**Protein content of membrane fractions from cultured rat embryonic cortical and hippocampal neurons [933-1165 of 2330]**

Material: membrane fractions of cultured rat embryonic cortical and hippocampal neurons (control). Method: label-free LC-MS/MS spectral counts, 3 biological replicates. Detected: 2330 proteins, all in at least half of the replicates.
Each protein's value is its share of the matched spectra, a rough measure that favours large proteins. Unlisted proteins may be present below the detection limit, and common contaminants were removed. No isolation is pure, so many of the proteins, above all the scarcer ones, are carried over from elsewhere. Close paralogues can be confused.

gene_name	description	abundance (ppm)	seen_in	annotated_in
Cnksr2	Connector enhancer of kinase suppressor of ras 2	280	3/3	cytoplasm and membrane
RPS6	Small ribosomal subunit protein eS6	280	3/3	cytoplasm and nucleus
Tmx2	Thioredoxin-related transmembrane protein 2	280	3/3	endoplasmic reticulum and mitochondrion
Ppt1	Palmitoyl-protein thioesterase 1	280	3/3	lysosome and secreted
Ero1a	ERO1-like protein alpha	280	3/3	endoplasmic reticulum and Golgi
Abhd16a	Phosphatidylserine lipase ABHD16A	280	3/3	membrane
Cops3	COP9 signalosome complex subunit 3	280	3/3	cytoplasm and nucleus
AP2S1	AP-2 complex subunit sigma	280	3/3	cell membrane and membrane
Cadm4	Cell adhesion molecule 4	280	3/3	membrane
CSNK2B	Casein kinase II subunit beta	280	3/3	nucleus
Itm2c	Integral membrane protein 2C	280	3/3	lysosome and cell membrane
Pcca	Propionyl-CoA carboxylase alpha chain, mitochondrial	280	3/3	mitochondrion
Cc2d1a	Coiled-coil and C2 domain-containing protein 1A	280	3/3	cytoplasm and nucleus
Ruvbl1	RuvB-like 1	280	3/3	nucleus and nucleoplasm
Camk2d	Calcium/calmodulin-dependent protein kinase type II subunit delta	280	3/3	cell membrane and sarcolemma
Hspa13	Heat shock 70 kDa protein 13	280	3/3	microsome and endoplasmic reticulum
Tiprl	TIP41-like protein	280	3/3	cytoplasm
Mtdh	Protein LYRIC	280	3/3	endoplasmic reticulum and nucleus
Mt-nd5	NADH-ubiquinone oxidoreductase chain 5	280	3/3	mitochondrion
Capns1	Calpain small subunit 1	280	3/3	cytoplasm and cell membrane
Apc	Adenomatous polyposis coli protein	280	3/3	cell junction and adherens junction
Ncstn	Nicastrin	280	3/3	membrane and cytoplasmic vesicle membrane
Vamp7	Vesicle-associated membrane protein 7	280	3/3	cytoplasmic vesicle and secretory vesicle membrane
Camlg	Guided entry of tail-anchored proteins factor CAMLG	280	3/3	endoplasmic reticulum
Atp6ap2	Renin receptor	280	3/3	endoplasmic reticulum and lysosome
Scn2a	Sodium channel protein type 2 subunit alpha	280	3/3	cell membrane
Lmna	Prelamin-A/C	280	3/3	nucleus and nucleoplasm
DYNLL1	Dynein light chain 1, cytoplasmic	270	3/3	cytoplasm and cytoskeleton
SV2C	Synaptic vesicle glycoprotein 2C	270	3/3	cytoplasmic vesicle and secretory vesicle
Cltb	Clathrin light chain B	270	3/3	cytoplasmic vesicle membrane and membrane
Apeh	Acylamino-acid-releasing enzyme	270	3/3	cytoplasm
Pnpla8	Calcium-independent phospholipase A2-gamma	270	3/3	endoplasmic reticulum and microsome membrane
Txn	Thioredoxin	270	3/3	nucleus and cytoplasm
Elob	Elongin-B	270	3/3	nucleus
Khsrp	Far upstream element-binding protein 2	270	3/3	nucleus and cytoplasm
Lrrc8a	Volume-regulated anion channel subunit LRRC8A	270	3/3	cell membrane and lysosome
Lrrc59	Leucine-rich repeat-containing protein 59	270	3/3	microsome membrane and endoplasmic reticulum
HPCA	Neuron-specific calcium-binding protein hippocalcin	270	3/3	cytoplasm and cytosol
Eif4a2	Eukaryotic initiation factor 4A-II	270	3/3	
Vps26a	Vacuolar protein sorting-associated protein 26A	270	3/3	cytoplasm and endosome membrane
Cisd1	CDGSH iron-sulfur domain-containing protein 1	270	3/3	mitochondrion
Tmem43	Transmembrane protein 43	270	3/3	endoplasmic reticulum and nucleus
Hcn1	Potassium/sodium hyperpolarization-activated cyclic nucleotide-gated channel 1	270	3/3	cell membrane
Ndrg1	Protein NDRG1	270	3/3	cytoplasm and cytosol
Gucy1a2	Guanylate cyclase soluble subunit alpha-2	270	3/3	cytoplasm
Vps33b	Vacuolar protein sorting-associated protein 33B	270	3/3	late endosome membrane and lysosome
Scfd1	Sec1 family domain-containing protein 1	270	3/3	cytoplasm and endoplasmic reticulum
Cox5b	Cytochrome c oxidase subunit 5B, mitochondrial	270	3/3	mitochondrion
Gps1	COP9 signalosome complex subunit 1	270	3/3	cytoplasm and nucleus
TRA2B	Transformer-2 protein homolog beta	270	3/3	nucleus
Marcksl1	MARCKS-related protein	270	3/3	cytoplasm and cytoskeleton
Rab15	Ras-related protein Rab-15	270	3/3	cell membrane
Arrb1	Beta-arrestin-1	270	3/3	cytoplasm and nucleus
Cacybp	Calcyclin-binding protein	270	3/3	nucleus and cytoplasm
H2ac18	Histone H2A type 2-A	270	3/3	nucleus and chromosome
TXNL1	Thioredoxin-like protein 1	270	2/3	cytoplasm and nucleus
Eif2s3y	Eukaryotic translation initiation factor 2 subunit 3, Y-linked	260	3/3	
Aldh4a1	Delta-1-pyrroline-5-carboxylate dehydrogenase, mitochondrial	260	3/3	mitochondrion
Ngef	Ephexin-1	260	3/3	cytoplasm and membrane
Cpne7	Copine-7	260	3/3	cytoplasm and nucleus
Acadsb	Short/branched chain specific acyl-CoA dehydrogenase, mitochondrial	260	3/3	mitochondrion
Pomgnt2	Protein O-linked-mannose beta-1,4-N-acetylglucosaminyltransferase 2	260	3/3	endoplasmic reticulum
Lrrc7	Leucine-rich repeat-containing protein 7	260	3/3	cytoplasm and postsynaptic density
Tmem30a	Cell cycle control protein 50A	260	3/3	membrane and Golgi
Pelo	Protein pelota homolog	260	3/3	cytoplasm
Tbce	Tubulin-specific chaperone E	260	3/3	cytoplasm and cytoskeleton
Nploc4	Nuclear protein localization protein 4 homolog	260	3/3	cytoplasm and cytosol
Hpcal4	Hippocalcin-like protein 4	260	3/3	
Lgi1	Leucine-rich glioma-inactivated protein 1	260	3/3	secreted and synapse
Eif3i	Eukaryotic translation initiation factor 3 subunit I	260	3/3	cytoplasm
Thy1	Thy-1 membrane glycoprotein	260	3/3	cell membrane
Cacna2d3	Voltage-dependent calcium channel subunit alpha-2/delta-3	260	3/3	membrane
Psip1	PC4 and SFRS1-interacting protein	260	3/3	nucleus
Psme2	Proteasome activator complex subunit 2	260	3/3	
Timm9	Mitochondrial import inner membrane translocase subunit Tim9	260	3/3	mitochondrion
Abcb6	ATP-binding cassette sub-family B member 6	260	3/3	cell membrane and mitochondrion
Prrt2	Proline-rich transmembrane protein 2	260	3/3	cell membrane and presynaptic cell membrane
TMED2	Transmembrane emp24 domain-containing protein 2	260	3/3	cytoplasmic vesicle membrane and cytoplasmic vesicle
RPS7	Small ribosomal subunit protein eS7	260	3/3	cytoplasm and cytoskeleton
Vps4a	Vacuolar protein sorting-associated protein 4A	260	3/3	late endosome membrane and midbody
Brox	BRO1 domain-containing protein BROX	260	3/3	nucleus
Iqsec3	IQ motif and SEC7 domain-containing protein 3	260	3/3	cytoplasm and postsynaptic density
Lysmd1	LysM and putative peptidoglycan-binding domain-containing protein 1	260	3/3	
Abca3	Phospholipid-transporting ATPase ABCA3	260	3/3	endosome and multivesicular body membrane
Glod4	Glyoxalase domain-containing protein 4	260	3/3	mitochondrion
Ermp1	Endoplasmic reticulum metallopeptidase 1	260	3/3	endoplasmic reticulum
RPL23	Large ribosomal subunit protein uL14	260	3/3	cytoplasm
Carm1	Histone-arginine methyltransferase CARM1	260	3/3	nucleus and cytoplasm
Ripor1	Rho family-interacting cell polarization regulator 1	260	3/3	cytoplasm and Golgi
Tenm2	Teneurin-2	260	2/3	cell membrane and presynaptic cell membrane
Ubr4	E3 ubiquitin-protein ligase UBR4	250	2/3	cytoplasm and cytoskeleton
Fxr1	RNA-binding protein FXR1	250	3/3	cytoplasm and cytoplasmic ribonucleoprotein granule
GRK2	Beta-adrenergic receptor kinase 1	250	2/3	cytoplasm and cell membrane
Glo1	Lactoylglutathione lyase	250	3/3	
Ppm1a	Protein phosphatase 1A	250	3/3	nucleus and cytoplasm
Elp2	Elongator complex protein 2	250	3/3	cytoplasm and nucleus
Prmt1	Protein arginine N-methyltransferase 1	250	3/3	nucleus and nucleoplasm
Ppp1r12a	Protein phosphatase 1 regulatory subunit 12A	250	3/3	cytoplasm and cytoskeleton
Aplp2	Amyloid beta precursor like protein 2	250	3/3	membrane
Slc2a13	Proton myo-inositol cotransporter	250	3/3	cell membrane
Lnpep	Leucyl-cystinyl aminopeptidase	250	3/3	cell membrane and endomembrane system
Osbpl1a	Oxysterol-binding protein-related protein 1	250	3/3	late endosome
RPS10	Small ribosomal subunit protein eS10	250	3/3	cytoplasm and nucleus
Copg1	Coatomer subunit gamma-1	250	3/3	cytoplasm and cytosol
Mrpl37	Large ribosomal subunit protein mL37	250	3/3	mitochondrion
GRB2	Growth factor receptor-bound protein 2	250	3/3	nucleus and cytoplasm
Pdcd6	Programmed cell death protein 6	250	3/3	endoplasmic reticulum and cytoplasmic vesicle
Rheb	GTP-binding protein Rheb	250	3/3	endomembrane system and lysosome
SNX3	Sorting nexin-3	250	3/3	early endosome and cytoplasmic vesicle
Pex14	Peroxisomal membrane protein PEX14	250	3/3	peroxisome
Anp32a	Acidic leucine-rich nuclear phosphoprotein 32 family member A	250	3/3	nucleus and cytoplasm
Tuba1b	Tubulin alpha-1B chain	250	3/3	cytoplasm and cytoskeleton
Atp1b2	Sodium/potassium-transporting ATPase subunit beta-2	250	3/3	cell membrane
Rraga	Ras-related GTP-binding protein A	250	3/3	cytoplasm and nucleus
MTA1	Metastasis-associated protein MTA1	250	3/3	nucleus and cytoplasm
Syt12	Synaptotagmin-12	250	3/3	cytoplasmic vesicle and secretory vesicle
Rab3b	Ras-related protein Rab-3B	250	3/3	cell membrane and Golgi
Svop	Synaptic vesicle 2-related protein	250	3/3	cytoplasmic vesicle and secretory vesicle
Tmed7	Transmembrane emp24 domain-containing protein 7	250	3/3	endoplasmic reticulum and Golgi
Spryd4	SPRY domain-containing protein 4	250	3/3	
Myh9	Myosin-9	250	2/3	cytoplasm and cytoskeleton
Acaa1a	3-ketoacyl-CoA thiolase A, peroxisomal	240	2/3	peroxisome
Cacna1b	Voltage-dependent N-type calcium channel subunit alpha-1B	240	3/3	membrane
Mpc1	Mitochondrial pyruvate carrier 1	240	3/3	mitochondrion
Atg9a	Autophagy-related protein 9A	240	3/3	preautophagosomal structure membrane and cytoplasmic vesicle
Aimp2	Aminoacyl tRNA synthase complex-interacting multifunctional protein 2	240	3/3	cytoplasm and cytosol
Abcb8	Mitochondrial potassium channel ATP-binding subunit	240	3/3	mitochondrion
Asrgl1	Isoaspartyl peptidase/L-asparaginase	240	3/3	cytoplasm
Fnbp1l	Formin-binding protein 1-like	240	3/3	cytoplasm and cytoskeleton
Rab5a	Ras-related protein Rab-5A	240	3/3	cell membrane and early endosome membrane
Khdrbs1	KH domain-containing, RNA-binding, signal transduction-associated protein 1	240	3/3	nucleus and cytoplasm
Adrm1	Proteasomal ubiquitin receptor ADRM1	240	3/3	cytoplasm and nucleus
Arfip2	Arfaptin-2	240	3/3	Golgi
MRAS	Ras-related protein M-Ras	240	3/3	cell membrane
Rpl13	Large ribosomal subunit protein eL13	240	3/3	cytoplasm
ARCN1	Coatomer subunit delta	240	3/3	cytoplasm and Golgi
Hexb	Beta-hexosaminidase subunit beta	240	3/3	lysosome and cytoplasmic vesicle
Chp1	Calcineurin B homologous protein 1	240	3/3	nucleus and cytoplasm
Cntn5	Contactin-5	240	3/3	cell membrane
Gdpd1	Lysophospholipase D GDPD1	240	3/3	cytoplasm and membrane
Fkbp8	Peptidyl-prolyl cis-trans isomerase FKBP8	240	3/3	mitochondrion
Mri1	Methylthioribose-1-phosphate isomerase	240	3/3	cytoplasm and nucleus
Gpc2	Glypican-2	240	3/3	cell membrane and secreted
Slc25a46	Mitochondrial outer membrane protein SLC25A46	240	3/3	mitochondrion
Impa1	Inositol monophosphatase 1	240	3/3	cytoplasm
Usp7	Ubiquitin carboxyl-terminal hydrolase 7	240	3/3	nucleus and cytoplasm
Vti1a	Vesicle transport through interaction with t-SNAREs homolog 1A	240	3/3	membrane and cytoplasmic vesicle
Tprg1l	Tumor protein p63-regulated gene 1-like protein	240	3/3	cytoplasmic vesicle and secretory vesicle
Pycr3	Pyrroline-5-carboxylate reductase 3	240	3/3	cytoplasm
Arl2	ADP-ribosylation factor-like protein 2	240	3/3	mitochondrion and cytoplasm
Emc2	ER membrane protein complex subunit 2	240	3/3	endoplasmic reticulum
Ndufa11	NADH dehydrogenase [ubiquinone] 1 alpha subcomplex subunit 11	240	3/3	mitochondrion
Ptges3	Prostaglandin E synthase 3	240	3/3	cytoplasm
Rab3gap1	Rab3 GTPase-activating protein catalytic subunit	240	3/3	cytoplasm and endoplasmic reticulum
Lmnb1	Lamin-B1	240	3/3	nucleus
Skic8	Superkiller complex protein 8	230	3/3	nucleus and cytoplasm
Psmb5	Proteasome subunit beta type-5	230	3/3	cytoplasm and nucleus
Cyth2	Cytohesin-2	230	3/3	cell membrane and cytoplasm
RPL30	Large ribosomal subunit protein eL30	230	3/3	cytoplasm
Myadm	Myeloid-associated differentiation marker	230	3/3	membrane
LAMTOR1	Ragulator complex protein LAMTOR1	230	3/3	lysosome and late endosome membrane
Hspe1	10 kDa heat shock protein, mitochondrial	230	3/3	mitochondrion
Iah1	Isoamyl acetate-hydrolyzing esterase 1 homolog	230	3/3	
Ide	Insulin-degrading enzyme	230	3/3	cytoplasm and cytosol
Gria3	Glutamate receptor 3	230	3/3	cell membrane and postsynaptic cell membrane
LYPLA2	Acyl-protein thioesterase 2	230	3/3	cytoplasm
Hapln1	Hyaluronan and proteoglycan link protein 1	230	3/3	secreted and extracellular space
Tollip	Toll-interacting protein	230	3/3	cytoplasm and endosome
Capza1	F-actin-capping protein subunit alpha-1	230	3/3	cytoplasm and cytoskeleton
Nucb2	Nucleobindin-2	230	3/3	Golgi and endoplasmic reticulum
Cnr1	Cannabinoid receptor 1	230	3/3	cell membrane and mitochondrion
Rnmt	mRNA cap guanine-N(7) methyltransferase	230	3/3	nucleus
Bckdha	2-oxoisovalerate dehydrogenase subunit alpha, mitochondrial	230	3/3	mitochondrion
SLC22A17	Solute carrier family 22 member 17	230	3/3	cell membrane and vacuole
Rpl17	Large ribosomal subunit protein uL22	230	3/3	cytoplasm
Exoc6	Exocyst complex component 6	230	3/3	cytoplasm and perinuclear region
Rbfox2	RNA binding protein fox-1 homolog 2	230	3/3	nucleus and cytoplasm
Tmem33	Transmembrane protein 33	230	3/3	endoplasmic reticulum and melanosome
Slc6a7	Sodium-dependent proline transporter	230	3/3	synaptic cell membrane
Blvra	Biliverdin reductase A	230	3/3	cytoplasm and cytosol
Stx6	Syntaxin-6	230	3/3	Golgi and recycling endosome membrane
Gfm2	Ribosome-releasing factor 2, mitochondrial	230	3/3	mitochondrion
Mrps31	Small ribosomal subunit protein mS31	230	3/3	mitochondrion
Phactr1	Phosphatase and actin regulator 1	230	3/3	cytoplasm and synapse
Tbrg4	FAST kinase domain-containing protein 4	230	3/3	mitochondrion
Pycr2	Pyrroline-5-carboxylate reductase 2	230	3/3	cytoplasm and mitochondrion
Asap1	Arf-GAP with SH3 domain, ANK repeat and PH domain-containing protein 1	230	3/3	cytoplasm and membrane
Cacna1a	Voltage-dependent P/Q-type calcium channel subunit alpha-1A	230	3/3	cell membrane
Tars1	Threonine--tRNA ligase 1, cytoplasmic	230	2/3	cytoplasm
Mark2	Serine/threonine-protein kinase MARK2	220	3/3	cell membrane and lateral cell membrane
Fbxo6	F-box only protein 6	220	3/3	cytoplasm
Top1	DNA topoisomerase 1	220	3/3	nucleus and nucleolus
Sh3glb1	Endophilin-B1	220	3/3	cytoplasm and Golgi
Chchd6	MICOS complex subunit Mic25	220	3/3	mitochondrion
RPL8	Large ribosomal subunit protein uL2	220	3/3	cytoplasm
JUP	Junction plakoglobin	220	3/3	cell junction and adherens junction
KDELR1	ER lumen protein-retaining receptor 1	220	3/3	Golgi and cytoplasmic vesicle
Atp1b3	Sodium/potassium-transporting ATPase subunit beta-3	220	3/3	apical cell membrane and basolateral cell membrane
Necab2	N-terminal EF-hand calcium-binding protein 2	220	3/3	cytoplasm and cell projection
Rps19	Small ribosomal subunit protein eS19	220	3/3	cytoplasm and nucleus
Ccdc22	Coiled-coil domain-containing protein 22	220	3/3	endosome and cytoplasm
Agfg1	Arf-GAP domain and FG repeat-containing protein 1	220	3/3	nucleus and cytoplasmic vesicle
Dcakd	Dephospho-CoA kinase domain-containing protein	220	3/3	
Eif2b5	Translation initiation factor eIF2B subunit epsilon	220	3/3	cytoplasm and cytosol
Micu1	Calcium uptake protein 1, mitochondrial	220	3/3	mitochondrion
RPL15	Large ribosomal subunit protein eL15	220	3/3	cytoplasm
PRPSAP1	Phosphoribosyl pyrophosphate synthase-associated protein 1	220	3/3	
Ddt	D-dopachrome decarboxylase	220	3/3	cytoplasm
Prnp	Major prion protein	220	3/3	cell membrane and Golgi
Casp3	Caspase-3	220	3/3	cytoplasm
Ndufs4	NADH dehydrogenase [ubiquinone] iron-sulfur protein 4, mitochondrial	220	3/3	mitochondrion
RPL24	Large ribosomal subunit protein eL24	220	3/3	cytoplasm
Mlec	Malectin	220	3/3	endoplasmic reticulum
HMGB1	High mobility group protein B1	220	3/3	nucleus and chromosome
Reep5	Receptor expression-enhancing protein 5	220	3/3	endoplasmic reticulum and sarcoplasmic reticulum membrane
Dlgap4	Disks large-associated protein 4	220	3/3	membrane
Pgrmc2	Membrane-associated progesterone receptor component 2	220	3/3	membrane and nucleus
Klhl22	Kelch-like protein 22	220	3/3	cytoplasm and cytosol
Glrx	Glutaredoxin-1	220	3/3	cytoplasm
RPL11	Large ribosomal subunit protein uL5	220	3/3	nucleus and nucleolus
ABCB7	Iron-sulfur clusters transporter ABCB7, mitochondrial	220	3/3	mitochondrion
Cacna2d2	Voltage-dependent calcium channel subunit alpha-2/delta-2	220	3/3	membrane
Shank1	SH3 and multiple ankyrin repeat domains protein 1	220	3/3	cytoplasm and synapse
Sel1l	Protein sel-1 homolog 1	220	3/3	endoplasmic reticulum
Cacnb4	Voltage-dependent L-type calcium channel subunit beta-4	220	3/3	
Nadk2	NAD kinase 2, mitochondrial	220	3/3	mitochondrion
Naxe	NAD(P)H-hydrate epimerase	210	3/3	mitochondrion and secreted
Mecr	Enoyl-[acyl-carrier-protein] reductase, mitochondrial	210	3/3	mitochondrion and cytoplasm
Cds2	Phosphatidate cytidylyltransferase 2	210	3/3	endoplasmic reticulum
Kyat3	Kynurenine--oxoglutarate transaminase 3	210	3/3	
Rasgrf1	Ras-specific guanine nucleotide-releasing factor 1	210	3/3	
RPL23A	Large ribosomal subunit protein uL23	210	3/3	cytoplasm and nucleus
CAMK1	Calcium/calmodulin-dependent protein kinase type 1	210	3/3	cytoplasm and nucleus